# C4A (Complement C4A (Rodgers blood group)) in Sus scrofa [A0A5G2QCL1]

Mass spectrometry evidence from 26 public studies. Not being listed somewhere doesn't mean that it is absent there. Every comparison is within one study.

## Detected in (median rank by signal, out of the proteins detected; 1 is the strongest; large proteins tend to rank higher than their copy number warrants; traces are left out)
- cerebrospinal fluid — no. 15 of 740 (1 study)
- blood plasma — no. 34 of 1000 (1 study)
- breast — no. 110 of 2200 (1 study)
- lung upper lobe — no. 160 of 2900 (1 study)
- blood serum — no. 70 of 320 (1 study)
- glomerulus — no. 150 of 1400 (1 study)
- right atrium — no. 310 of 5200 (1 study)
- lung lower lobe — no. 270 of 3200 (1 study)
- left ventricle — no. 410 of 5000 (1 study)
- right ventricle — no. 450 of 5000 (1 study)
- left atrium — no. 470 of 5200 (1 study)
- endometrium — no. 540 of 5100 (1 study)
- lung — no. 720 of 6100 (1 study)
- lung — no. 720 of 4600 (1 study)
- ileum — no. 610 of 3300 (1 study)
- granulosa cells — no. 790 of 3700 (2 studies, 490 to 1100)
- heart — no. 510 of 1400 (1 study)
- proximal colon — no. 1100 of 3500 (1 study)
- cecum — no. 1200 of 3500 (1 study)
- kidney — no. 1200 of 3300 (1 study)
- duodenum — no. 1200 of 3500 (1 study)
- stomach pylorus — no. 1200 of 3000 (1 study)
- stomach fundus — no. 1100 of 2400 (1 study)
- distal colon — no. 1300 of 3200 (1 study)
- fermented sausage (Sus scrofa with Lactococcus lactis) — no. 1000 of 1900 (1 study)
- skeletal muscle — no. 1300 of 3000 (1 study)
- heart — no. 1300 of 2400 (1 study)
- anterior pituitary cells — no. 2200 of 6400 (1 study)
- liver — no. 2200 of 5600 (1 study)
- jejunum — no. 1900 of 3500 (1 study)
- pancreas — no. 3000 of 6500 (2 studies, 2900 to 3200)
- cerebral cortex — no. 2700 of 4600 (1 study)
- caudate nucleus — no. 3400 of 5100 (1 study)

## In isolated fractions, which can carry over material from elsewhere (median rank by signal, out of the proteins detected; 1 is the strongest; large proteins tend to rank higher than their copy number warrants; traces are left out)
- blood serum, depleted of abundant proteins — no. 15 of 390 (1 study)
- blood plasma, depleted of abundant proteins — no. 46 of 620 (2 studies, 35 to 56)
- breast, decellularized extracellular matrix — no. 160 of 1300 (1 study)
- liver, microsomes — no. 440 of 1800 (1 study)

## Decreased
- blood plasma of female Yorkshire pigs depleted of abundant proteins, 36 h into the experiment | abdominal sepsis with early APRV vs sham laparotomy | 4.7-fold (n=4)